**Culture supernatant proteins of Vibrio coralliilyticus OCN008: ΔtssM2 mutant compared with wild type**

Deleting tssM2 removes an essential membrane component of type VI secretion system 2 (T6SS2), the system Vibrio coralliilyticus uses against eukaryotic hosts. Proteins in the filtered culture medium of the OCN008 ΔtssM2 mutant were compared with those of the wild type to identify proteins whose secretion depends on T6SS2.

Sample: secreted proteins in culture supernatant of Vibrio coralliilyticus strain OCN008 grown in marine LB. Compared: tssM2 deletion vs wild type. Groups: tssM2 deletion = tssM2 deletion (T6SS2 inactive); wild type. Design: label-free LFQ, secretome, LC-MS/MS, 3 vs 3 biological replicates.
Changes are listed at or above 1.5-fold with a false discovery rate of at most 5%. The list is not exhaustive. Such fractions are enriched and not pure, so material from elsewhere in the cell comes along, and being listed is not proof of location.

Of 1502 proteins tested, 13 were higher and 19 lower in “tssM2 deletion” than in “wild type”.

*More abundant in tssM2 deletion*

| Id | Protein name | Fold change | Replicates agreeing |
| --- | --- | --- | --- |
| WP_006960238.1 | DUF3103 domain-containing protein | 2.4× | 3/3 |
| WP_165579610.1 | phosphoribosylaminoimidazolesuccinocarboxamide synthase | 2.1× | 3/3 |
| WP_006959348.1 | ATP-dependent protease ATP-binding subunit ClpX | 1.8× | 3/3 |
| WP_006960566.1 | TRAP transporter substrate-binding protein | 1.8× | 3/3 |
| rpmC | Large ribosomal subunit protein uL29 | 1.8× | 3/3 |
| WP_006957992.1 | cell division protein FtsZ | 1.7× | 3/3 |
| WP_029236328.1 | 3-oxoacyl-ACP reductase FabG | 1.6× | 3/3 |
| WP_006959900.1 | ParA family protein | 1.6× | 3/3 |
| WP_019276578.1 | NAD-dependent epimerase | 1.5× | 3/3 |
| WP_021457001.1 | glutathione-dependent disulfide-bond oxidoreductase | 1.5× | 3/3 |
| WP_004745887.1 | 50S ribosomal protein L5 | 1.5× | 3/3 |
| WP_021455824.1 | NADPH-dependent 7-cyano-7-deazaguanine reductase QueF | 1.5× | 3/3 |
| WP_021456356.1 | 5-methylthioadenosine/S-adenosylhomocysteine nucleosidase | 1.5× | 3/3 |

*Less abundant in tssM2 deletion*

| Id | Protein name | Fold change | Replicates agreeing |
| --- | --- | --- | --- |
| WP_165579899.1 | hypothetical protein | 17× | 3/3 |
| WP_141650583.1 | hypothetical protein | 16× | 3/3 |
| WP_006957348.1 | hypothetical protein | 7.4× | 3/3 |
| WP_021457687.1 | hypothetical protein | 7.1× | 3/3 |
| WP_006962090.1 | type VI secretion system tube protein Hcp | 6.8× | 3/3 |
| WP_006960006.1 | YopT-type cysteine protease domain-containing protein | 6.3× | 3/3 |
| WP_021458175.1 | type VI secretion system tip protein TssI/VgrG | 5.4× | 3/3 |
| WP_021457154.1 | hypothetical protein | 2.7× | 3/3 |
| WP_019278072.1 | PAAR domain-containing protein | 2.3× | 2/2 |
| WP_165579784.1 | hypothetical protein | 2.3× | 3/3 |
| WP_021455146.1 | hypothetical protein | 2× | 3/3 |
| WP_019277808.1 | hypothetical protein | 1.8× | 3/3 |
| WP_165579687.1 | M28 family metallopeptidase | 1.8× | 3/3 |
| WP_019275908.1 | outer membrane beta-barrel protein | 1.7× | 3/3 |
| WP_006958074.1 | porin | 1.6× | 3/3 |
| WP_019277236.1 | GspE/PulE family protein | 1.6× | 3/3 |
| WP_021457908.1 | aspartate/glutamate racemase family protein | 1.5× | 3/3 |
| WP_006957058.1 | FKBP-type peptidyl-prolyl cis-trans isomerase | 1.5× | 3/3 |
| WP_006961499.1 | M4 family metallopeptidase | 1.5× | 3/3 |

The largest losses in the mutant are T6SS2 proteins: Hcp, VgrG, a PAAR-domain protein, a YopT-type cysteine protease and several hypothetical proteins that are candidate effectors. The proteins that rise in the mutant are mostly cytoplasmic, such as ribosomal proteins, FtsZ and ClpX, and change less than 2.5-fold. This may reflect small differences in cell lysis rather than secretion.